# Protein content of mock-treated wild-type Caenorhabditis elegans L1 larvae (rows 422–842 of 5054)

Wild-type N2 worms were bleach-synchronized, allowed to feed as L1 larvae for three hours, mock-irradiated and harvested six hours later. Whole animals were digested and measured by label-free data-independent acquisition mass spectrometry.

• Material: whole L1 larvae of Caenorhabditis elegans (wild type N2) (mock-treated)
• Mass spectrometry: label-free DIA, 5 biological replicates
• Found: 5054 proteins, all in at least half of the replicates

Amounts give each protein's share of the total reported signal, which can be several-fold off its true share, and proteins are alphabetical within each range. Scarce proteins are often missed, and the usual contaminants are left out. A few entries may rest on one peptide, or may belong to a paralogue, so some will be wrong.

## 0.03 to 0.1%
• abcf-3 – ABC transporter, class F
• acdh-7 – Acyl CoA DeHydrogenase
• acly-2 – ATP-citrate synthase
• acs-13 – Fatty Acid CoA Synthetase family
• ajm-1 – Apical Junction Molecule
• alg-1 – Protein argonaute
• alh-5 – Aldehyde dehydrogenase
• arl-8 – ADP-ribosylation factor-like protein 8B
• arp-1 – Actin-Related Proteins
• arrd-25 – ARRestin Domain protein
• asp-14 – ASpartyl Protease
• asp-5 – ASpartyl Protease
• atn-1 – Alpha-actinin, sarcomeric
• C01B10.11 – DUF7596 domain-containing protein
• C02G6.2 – Insulin-degrading enzyme
• C18B2.5 – G domain-containing protein
• C25A1.4 – RRM domain-containing protein
• C25H3.9 – NADH dehydrogenase [ubiquinone] 1 beta subcomplex subunit 5, mitochondrial
• C30H7.2 – Thioredoxin domain-containing protein
• C34B2.8 – NADH dehydrogenase [ubiquinone] 1 alpha subcomplex subunit 13
• C48E7.1 – Uncharacterized protein
• C53A3.1 – Uncharacterized protein
• cah-6 – Carbonic AnHydrase
• cal-5 – CALmodulin related genes
• car-1 – Protein LSM14 homolog car-1
• cars-1 – Cysteinyl Amino-acyl tRNA Synthetase
• cco-1 – Cytochrome C Oxidase
• CELE_F01F1.15 – DUF3456 domain-containing protein
• CELE_F35D11.4 – CYTH domain-containing protein
• CELE_F37C12.3 – Acyl carrier protein
• CELE_F38E9.5 – Twinfilin
• CELE_F42C5.9 – PH domain-containing protein
• CELE_F44E7.4 – Insulin-degrading enzyme
• CELE_R06C1.4 – RRM domain-containing protein
• CELE_T02G5.7 – Acetyl-CoA C-acetyltransferase
• CELE_T06E4.8 – Intrinsically Disordered Protein, class C
• CELE_T14G8.3 – Hypoxia up-regulated protein 1
• CELE_T19D12.4 – VWFA domain-containing protein
• CELE_T25C12.3 – C-type LECtin
• CELE_W10C8.5 – arginine kinase
• CELE_Y43F8B.1 – ZM domain-containing protein
• CELE_Y53G8AR.9 – C3H1-type domain-containing protein
• CELE_Y71H10B.1 – Cytosolic purine 5'-nucleotidase
• CELE_Y71H2AM.4 – NADH dehydrogenase [ubiquinone] 1 subunit C2
• CELE_ZK829.7 – Enoyl reductase (ER) domain-containing protein
• clic-1 – Clathrin light chain
• col-117 – COLlagen
• dnj-29 – DNaJ domain (Prokaryotic heat shock protein)
• dod-19 – Downstream Of DAF-16 (Regulated by DAF-16)
• dpy-11 – DumPY: shorter than wild-type
• ebp-1 – Microtubule End Binding Protein
• eftu-2 – Elongation Factor TU family
• egl-30 – Guanine nucleotide-binding protein subunit alpha
• elo-1 – Long chain fatty acid elongase 1
• erfa-3 – Eukaryotic Release FActor homolog
• F40A3.3 – Phosphatidylethanolamine-binding protein homolog F40A3.3
• fars-1 – Phenylalanyl Amino-acyl tRNA Synthetase
• fbxa-153 – F-box A protein
• fln-2 – FiLamiN (Actin binding protein) homolog
• ftn-2 – Ferritin
• gcn-1 – GCN (Yeast General Control Nondrepressible) homolog
• gcsh-2 – Glycine cleavage system H protein
• gpa-16 – Guanine nucleotide-binding protein alpha-16 subunit
• grd-10 – GRounDhog (Hedgehog-like family)
• grsp-4 – Glycine Rich Secreted Protein
• gst-15 – Glutathione S-Transferase
• gst-23 – Glutathione S-Transferase
• gst-24 – Glutathione S-Transferase
• gst-26 – Glutathione S-Transferase
• iars-2 – Isoleucyl Amino-acyl tRNA Synthetase
• idhg-2 – Isocitrate dehydrogenase
• ifg-1 – Initiation Factor 4G (eIF4G) family
• ile-1 – ERGIC-53-like protein
• inos-1 – INOsitol-3-phosphate Synthase
• lfi-1 – Lin-5 (Five) Interacting protein
• lin-40 – DIOX_N domain-containing protein
• lpd-5 – LiPid Depleted
• lpd-9 – LiPid Depleted
• lsm-3 – LSM Sm-like protein
• lsm-7 – LSM Sm-like protein
• mbl-1 – Muscleblind-like protein
• mca-2 – Calcium-transporting ATPase
• mce-1 – Methylmalonyl-CoA Epimerase
• mlt-11 – Papilin
• mma-1 – Leucine-rich PPR motif-containing protein, mitochondrial
• mrps-28 – Mitochondrial Ribosomal Protein, Small
• mvk-1 – MeValonate Kinase
• nduf-5 – NADH Ubiquinone oxidoreductase Fe-S protein
• nmy-1 – Non-muscle MYosin
• nono-1 – NONO (Conserved nuclear protein, aka PSF) homolog
• nud-1 – Aspergillus NUclear Division related
• pqn-59 – Prion-like (glutamine/asparagine-rich) domain bearing protein pqn-59
• pud-3 – 5C820
• rab-8 – RAB family
• rars-1 – Probable arginine--tRNA ligase, cytoplasmic
• rme-1 – Receptor Mediated Endocytosis
• rnp-3 – RNP (RRM RNA binding domain) containing
• rpn-5 – Proteasome Regulatory Particle, Non-ATPase-like
• spp-15 – SaPosin-like Protein family
• sym-1 – SYM-1 protein
• T22D1.3 – Inosine-5'-monophosphate dehydrogenase
• tag-18 – Uncharacterized protein
• tat-4 – Phospholipid-transporting ATPase
• tln-1 – FERM domain-containing protein
• tnt-4 – TropoNin T
• ttr-31 – TransThyretin-Related family domain
• ttr-6 – TransThyretin-Related family domain
• ugt-46 – Putative UDP-glucuronosyltransferase ugt-46
• unc-108 – Ras-related protein Rab-2
• unc-115 – Actin-binding lim zn-finger protein limatin involved in axon guidance
• unc-52 – Basement membrane proteoglycan
• usp-5 – Ubiquitinyl hydrolase 1
• vha-5 – V-type proton ATPase 116 kDa subunit a 2
• wah-1 – Worm AIF (Apoptosis inducing factor) Homolog
• wars-1 – Tryptophanyl(W) Amino-acyl tRNA Synthetase
• yars-1 – Tyrosine--tRNA ligase

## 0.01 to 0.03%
• aagr-2 – Acid Alpha Glucosidase Relate
• abcf-1 – ABC transporter, class F
• abts-1 – Anion exchange protein
• acdh-9 – Acyl CoA DeHydrogenase
• acs-19 – Acetyl-coenzyme A synthetase
• acs-4 – Fatty Acid CoA Synthetase family
• acs-5 – Fatty Acid CoA Synthetase family
• agxt-1 – Serine--pyruvate aminotransferase
• ain-1 – ALG-1 INteracting protein
• akt-1 – Serine/threonine-protein kinase akt-1
• alh-3 – 10-formyltetrahydrofolate dehydrogenase
• alh-4 – Aldehyde dehydrogenase
• alh-7 – ALdehyde deHydrogenase
• alp-1 – ALP/Enigma encoding
• aly-1 – Ref/ALY RNA export adaptor family
• apb-1 – AP complex subunit beta
• aps-2 – AdaPtin, Small chain (Clathrin associated complex)
• arx-3 – ARp2/3 compleX component
• atgp-1 – Amino acid Transporter GlycoProtein subunit
• atic-1 – 5-Aminoimidazole-4-carboxamide ribonucleotide formylTransferase/IMP Cyclohydrolase homolog
• atln-1 – ATLastiN (Endoplasmic reticulum GTPase) related
• B0205.6 – cysteine desulfurase
• B0238.11 – HMG box domain-containing protein
• B0511.6 – RNA helicase
• B0564.2 – Fe2OG dioxygenase domain-containing protein
• bbln-1 – Bublin coiled-coil protein
• C01F1.3 – dTDP-D-glucose 4,6-dehydratase
• C05D9.3 – Uncharacterized integrin beta-like protein C05D9.3
• C06A6.4 – Aminoacylase
• C07A12.7 – TOM1-like protein 2
• C07G3.15 – T20D4.11-like domain-containing protein
• C11D2.7 – PUA domain-containing protein
• C12D8.1 – K Homology domain-containing protein
• C14F11.6 – dTDP-4-dehydrorhamnose 3,5-epimerase
• C17F4.7 – MD-2-related lipid-recognition domain-containing protein
• C18B2.3 – Uncharacterized protein
• C18H7.1 – VWFA domain-containing protein
• C24D10.6 – CHCH domain-containing protein
• C29F7.1 – CHK kinase-like domain-containing protein
• C33A12.4 – TFIP11
• C42D4.1 – SXP/RAL-2 family protein Ani s 5-like cation-binding domain-containing protein
• C43E11.9 – 60S ribosome subunit biogenesis protein NIP7 homolog
• C45B2.2 – Neuropeptide-Like Protein
• C46G7.2 – Uncharacterized protein
• C47B2.2 – Phosphoribosyltransferase domain-containing protein
• C49C3.4 – EGF-like domain-containing protein
• C49H3.3 – UPF0642 protein YBL028C
• C50F2.3 – Pre-mRNA-splicing factor SYF1
• C56E6.4 – Doublecortin domain-containing protein
• camt-1 – Calmodulin-binding transcription activator homolog 1
• cash-1 – CKA And Striatin Homolog
• ccar-1 – CCAR1 homolog
• ccr-4 – CCR (Yeast CCR4/NOT complex component) homolog
• cdc-37 – Probable Hsp90 co-chaperone cdc37
• CELE_F07E5.5 – CCHC-type domain-containing protein
• CELE_F08G12.2 – U5 small nuclear ribonucleoprotein 40 kDa protein
• CELE_F10E7.5 – Ribosome assembly factor mrt4
• CELE_F15E6.6 – Xanthine dehydrogenase
• CELE_F19C7.1 – Secreted protein
• CELE_F20A1.1 – Secreted protein
• CELE_F20D6.11 – Rieske domain-containing protein
• CELE_F20G2.1 – DeHydrogenases, Short chain
• CELE_F20G2.2 – DeHydrogenases, Short chain
• CELE_F22B5.4 – Cytochrome c oxidase subunit 4
• CELE_F22B8.7 – MOSC domain-containing protein
• CELE_F25E5.2 – Uncharacterized protein
• CELE_F28B4.3 – C-type LECtin
• CELE_F28H7.3 – Fungal lipase-type domain-containing protein
• CELE_F31D4.9 – NADH dehydrogenase [ubiquinone] 1 alpha subcomplex subunit 1
• CELE_F32A11.1 – Mitochondrial import inner membrane translocase subunit Tim21
• CELE_F38A5.2 – TraB domain-containing protein
• CELE_F40A3.6 – Uncharacterized protein
• CELE_F46G10.1 – BTB domain-containing protein
• CELE_F46H5.7 – AMPK1_CBM domain-containing protein
• CELE_F49H12.5 – Thioredoxin domain-containing protein
• CELE_F53F1.2 – NADP-dependent oxidoreductase domain-containing protein
• CELE_F53F4.13 – Minor capsid protein
• CELE_F54D5.12 – D-2-hydroxyglutarate dehydrogenase, mitochondrial
• CELE_F54D5.4 – DUF19 domain-containing protein
• CELE_F55F10.1 – Midasin
• CELE_F55H12.4 – DB domain-containing protein
• CELE_F58B3.7 – Splicing factor 45
• CELE_H24K24.4 – tRNA (uracil(54)-C(5))-methyltransferase
• CELE_H34C03.2 – Ubiquitin carboxyl-terminal hydrolase
• CELE_K03B8.6 – Uncharacterized protein
• CELE_K06G5.1 – VWFA domain-containing protein
• CELE_K07E3.4 – formate--tetrahydrofolate ligase
• CELE_K07F5.15 – Leydig cell tumor 10 kDa protein homolog
• CELE_K09E2.3 – DUF1513 domain-containing protein
• CELE_LLC1.2 – DUF19 domain-containing protein
• CELE_M01G5.3 – Transmembrane protein 120 homolog
• CELE_M116.5 – Calponin homology domain-containing protein
• CELE_M153.1 – Pyrroline-5-carboxylate reductase
• CELE_R03E9.2 – Glycosyl hydrolase family 63 C-terminal domain-containing protein
• CELE_R04F11.5 – Mitochondrial import inner membrane translocase subunit Tim29
• CELE_R07E4.3 – Cytochrome b-c1 complex subunit 8
• CELE_R08E5.3 – Methyltransferase domain-containing protein
• CELE_R09B3.2 – RRM domain-containing protein
• CELE_R09H10.5 – EGF-like domain-containing protein
• CELE_R102.2 – DUF4440 domain-containing protein
• CELE_R10H10.3 – CUB domain-containing protein
• CELE_R12E2.13 – MIR domain-containing protein
• CELE_T02D1.8 – DUF4440 domain-containing protein
• CELE_T02G5.3 – EF-hand domain-containing protein
• CELE_T04A8.7 – 1,4-alpha-glucan branching enzyme
• CELE_T06E6.1 – WD repeat-containing protein 74
• CELE_T12B3.3 – GP-PDE domain-containing protein
• CELE_T12D8.10 – BolA family protein
• CELE_T12D8.5 – Secreted protein
• CELE_T13H5.4 – Matrin-type domain-containing protein
• CELE_T13H5.8 – Lipid scramblase CLPTM1L
• CELE_T20D3.2 – DUF19 domain-containing protein
• CELE_T24H7.2 – Hypoxia up-regulated protein 1
• CELE_T25G3.3 – 60S ribosomal export protein NMD3
• CELE_T28D6.6 – Developmentally-regulated GTP-binding protein 1
• CELE_VF13D12L.3 – Malate dehydrogenase
• CELE_W01D2.1 – Ribosomal protein L37
• CELE_W03F8.4 – EKC/KEOPS complex subunit TPRKB
• CELE_W04C9.4 – Uncharacterized protein
• CELE_W05H9.1 – Lysosome-Related Organelle protein
• CELE_W07E11.1 – glutamate synthase (NADH)
• CELE_W07E6.2 – NLE domain-containing protein
• CELE_W09C5.1 – Ribosome biogenesis protein NSA2 homolog
• CELE_Y14H12B.1 – C2H2-type domain-containing protein
• CELE_Y16B4A.2 – Carboxypeptidase
• CELE_Y23H5B.5 – U3 small nucleolar RNA-associated protein 15 homolog
• CELE_Y32F6A.5 – Retinoid-inducible serine carboxypeptidase
• CELE_Y34B4A.6 – DUF19 domain-containing protein
• CELE_Y37E3.11 – ethanolamine-phosphate cytidylyltransferase
• CELE_Y42H9AR.1 – PDZ GRASP-type domain-containing protein
• CELE_Y45F10D.4 – NIF system FeS cluster assembly NifU N-terminal domain-containing protein
• CELE_Y47G6A.21 – DeHydrogenases, Short chain
• CELE_Y47G6A.22 – DeHydrogenases, Short chain
• CELE_Y48G10A.1 – S-formylglutathione hydrolase
• CELE_Y48G8AL.5 – tRNA (cytosine(34)-C(5))-methyltransferase
• CELE_Y49E10.4 – protein disulfide-isomerase
• CELE_Y51H1A.3 – NADH dehydrogenase [ubiquinone] 1 beta subcomplex subunit 8, mitochondrial
• CELE_Y51H4A.15 – Pre-rRNA-processing protein TSR2 homolog
• CELE_Y53G8AL.2 – NADH dehydrogenase [ubiquinone] 1 alpha subcomplex subunit 9, mitochondrial
• CELE_Y54E10BR.5 – Signal peptidase complex catalytic subunit SEC11
• CELE_Y54E5A.5 – Polysaccharide biosynthesis domain-containing protein
• CELE_Y56A3A.19 – Acyl carrier protein
• CELE_Y66D12A.9 – Proteasome activator complex subunit 3
• CELE_Y69A2AR.28 – PEST proteolytic signal-containing nuclear protein
• CELE_Y69E1A.5 – Phosphatidylethanolamine-binding protein
• CELE_Y71H2AM.11 – Peptidase M20 dimerisation domain-containing protein
• CELE_Y71H2AR.1 – Thioredoxin domain-containing protein 17
• CELE_Y75B8A.13 – LOW QUALITY PROTEIN: titin
• CELE_Y76B12C.3 – Selenoprotein F
• CELE_Y77E11A.7 – SET domain-containing protein
• CELE_ZK1320.9 – Acetyl-CoA hydrolase
• CELE_ZK1321.4 – PDZ domain-containing protein
• CELE_ZK418.9 – K Homology domain-containing protein
• CELE_ZK484.3 – Histone H1
• CELE_ZK809.3 – NADH dehydrogenase [ubiquinone] 1 beta subcomplex subunit 6
• cisd-3.2 – CDGSH Iron Sulfur Domain protein homolog
• clec-50 – C-type LECtin
• col-10 – Cuticle collagen 10
• cpt-2 – Carnitine Palmitoyl Transferase
• cpz-2 – CathePsin Z
• cth-1 – CystaTHionine gamma lyase
• cytb-5.1 – YTochrome B
• dao-2 – Dauer or Aging adult Overexpression
• dbn-1 – DreBriN 1/DreBriN-like (Where Drebrin is from Developmentally REgulated BRaIN protein) family homolog
• dhc-1 – Dynein heavy chain, cytoplasmic
• dhc-4 – Dynein Heavy Chain
• dhod-1 – Dihydroorotate dehydrogenase (quinone), mitochondrial
• dhs-13 – DeHydrogenases, Short chain
• dhs-18 – DeHydrogenases, Short chain
• dhs-24 – DeHydrogenases, Short chain
• dhs-9 – DeHydrogenases, Short chain
• dnj-11 – DNaJ domain (Prokaryotic heat shock protein)
• dnj-13 – DNaJ domain (Prokaryotic heat shock protein)
• dnj-7 – DNaJ domain (Prokaryotic heat shock protein)
• dnpp-1 – Aspartyl aminopeptidase
• dpf-4 – Dipeptidyl Peptidase Four (IV) family
• drp-1 – Dynamin-1-like protein drp-1
• dsc-4 – Microsomal triglyceride transfer protein homolog
• dur-1 – Dauer Up-Regulated
• ech-4 – Enoyl-CoA Hydratase
• eif-3.I – Eukaryotic translation initiation factor 3 subunit I
• elc-1 – ELongin C
• elpc-2 – ELongator complex Protein Component
• emb-4 – Intron-binding protein aquarius
• emb-8 – NADPH--cytochrome P450 reductase
• epg-3 – Ectopic P granules protein 3
• far-7 – Fatty Acid/Retinol binding protein
• gfat-1 – Glutamine-Fructose 6-phosphate AminoTransferase homolog
• glrx-3 – Glutaredoxin 3
• gss-1 – Glutathione synthetase
• gst-12 – Glutathione S-Transferase
• gst-13 – Glutathione S-Transferase
• gst-28 – Glutathione S-Transferase
• gst-38 – Glutathione S-Transferase
• hach-1 – 3-hydroxyisobutyryl-CoA hydrolase, mitochondrial
• haf-6 – HAlF transporter (PGP related)
• hcf-1 – Host cell factor homolog hcf-1
• him-4 – High Incidence of Males (Increased X chromosome loss)
• hpo-29 – N-alpha-acetyltransferase 16, NatA auxiliary subunit
• hrpf-1 – HnRNP F homolog
• hsp-12.1 – Heat Shock Protein
• hsp-43 – Heat Shock Protein
• hsp-75 – Heat Shock Protein
• iffb-1 – Eukaryotic translation initiation factor eIF5B
• imb-1 – IMportin Beta family
• inx-13 – Innexin
• K11H3.3 – Putative tricarboxylate transport protein, mitochondrial
• kin-1 – cAMP-dependent protein kinase catalytic subunit
• lbp-3 – Fatty acid-binding protein homolog 3
• lec-4 – Galectin
• let-630 – Small ribosomal subunit protein mS39
• let-711 – CCR4-NOT transcription complex subunit let-711
• letm-1 – LETM1 (Leucine zipper, EF-hand, TransMembrane mitochondrial protein) homolog
• lim-9 – LIM domain family
• lpd-8 – LiPid Depleted
• lsm-6 – LSM Sm-like protein
• lsm-8 – LSM Sm-like protein
• maph-1.2 – Microtubule-Associated Protein Homolog
• mask-1 – Ankyrin repeat and KH domain-containing protein mask-1
• math-33 – Ubiquitin carboxyl-terminal hydrolase 7
• mct-3 – MonoCarboxylate Transporter family
• mev-1 – Succinate dehydrogenase cytochrome b560 subunit, mitochondrial
• mop-25.2 – MO25-like protein 2
• mrg-1 – Mortality factor related protein 1
• mrpl-15 – Mitochondrial Ribosomal Protein, Large
• mrps-26 – Mitochondrial Ribosomal Protein, Small
• myo-6 – MYOsin heavy chain structural genes
• nck-1 – NCK (Non-Catalytic region of tyrosine Kinase) adaptor protein family
• nep-22 – NEPrilysin metallopeptidase family
• nex-2 – Annexin
• nid-1 – NIDogen (Basement membrane protein)
• nkat-3 – Nematode Kynurenine AminoTransferase
• noah-1 – NOmpA Homolog (Drosophila nompA: no mechanoreceptor potential A)
• npp-12 – Nuclear Pore complex Protein
• npp-21 – Nuclear Pore complex Protein
• npp-8 – Nuclear Pore complex Protein
• nucl-1 – Nucleolin homolog 1
• num-1 – Numb-related protein 1
• nuo-6 – NADH Ubiquinone Oxidoreductase
• ost-1 – SPARC
• oxy-5 – Uncharacterized protein
• pgl-1 – Guanyl-specific ribonuclease pgl-1
• phat-5 – PHAryngeal gland Toxin-related
• phf-5 – PHD finger-like domain-containing protein 5A
• pinn-1 – Peptidyl-prolyl cis-trans isomerase
• plst-1 – PLaSTin (Actin bundling protein) homolog
• pod-1 – Coronin-7
• pqn-22 – Prion-like-(Q/N-rich)-domain-bearing protein
• pqn-27 – Prion-like-(Q/N-rich)-domain-bearing protein
• pqn-52 – Prion-like-(Q/N-rich)-domain-bearing protein
• ptr-12 – PaTched Related family
• pyc-1 – Pyruvate carboxylase 1
• R102.4 – Uncharacterized protein R102.4
• rab-3 – Ras-related protein Rab-3
• rab-35 – RAB family
• rab-6.1/rab-6.2 – Ras-related protein rab-6.1
• rab-7 – RAB family
• ral-1 – RAL (Ras-related GTPase) homolog
• rmd-2 – Regulator of Microtubule Dynamics
• rpac-40 – RNA Polymerase I/III (A/C) shared subunit
• rpn-1 – Proteasome Regulatory Particle, Non-ATPase-like
• rpn-13 – Proteasomal ubiquitin receptor ADRM1 homolog
• rpn-8 – Proteasome Regulatory Particle, Non-ATPase-like
• rpoa-1 – DNA-directed RNA polymerase subunit
• rskn-2 – Putative ribosomal protein S6 kinase alpha-2
• rsp-8 – SR Protein (Splicing factor)
• rsr-1 – SR protein related
• sec-24.1 – Yeast SEC homolog
• sftb-1 – Splicing Factor ThreeB (3b) Subunit homolog
• slc-25a10 – Mitochondrial dicarboxylate carrier
• slc-36.2 – SLC (SoLute Carrier) homolog
• snap-1 – SNAP (Soluble NSF Attachment Protein) homolog
• snx-3 – Sorting NeXin
• spds-1 – SPermiDine Synthase
• spp-3 – SaPosin-like Protein family
• sqt-3 – Cuticle collagen 1
• srap-1 – Serine Rich Adhesion Protein-like
• SRP54 – Signal recognition particle 54 kDa protein
• swsn-6 – SWI/SNF nucleosome remodeling complex component
• T27A8.3 – Putative uncharacterized protein T27A8.3
• taco-1 – Translational Activator of Cytochrome c Oxidase
• tag-123 – Transmembrane 9 superfamily member
• tcer-1 – TransCription Elongation Regulator homolog
• teg-4 – Tumorous Enhancer of Glp-1(Gf)
• tiar-1 – Cytotoxic granule-associated RNA binding protein tiar-1
• trip-4 – ASC-1
• ttr-24 – TransThyretin-Related family domain
• ttr-48 – TransThyretin-Related family domain
• ttr-8 – TransThyretin-Related family domain
• txl-1 – ThioredoXin-Like
• uaf-2 – U2AF splicing factor
• ubc-18 – Ubiquitin-conjugating enzyme E2 ubc-18
• ucr-2.2 – Ubiquinol-Cytochrome c oxidoReductase complex
• ufd-1 – Ubiquitin fusion degradation protein 1 homolog
• uggt-1 – UDP-Glucose Glycoprotein glucosylTransferase
• unc-25 – Glutamic acid decarboxylase
• unc-33 – Protein unc-33
• unc-89 – Muscle M-line assembly protein unc-89
• vha-6 – V-type proton ATPase 116 kDa subunit a 3
• W03F9.1 – Zinc finger protein ZPR1 homolog
• wago-10 – Piwi-like protein
• wdr-4 – tRNA (guanine-N(7)-)-methyltransferase non-catalytic subunit
• wrk-1 – Wrapper/Rega-1/Klingon homolog
• xhd-1 – xanthine dehydrogenase
• ZC434.8 – Probable arginine kinase ZC434.8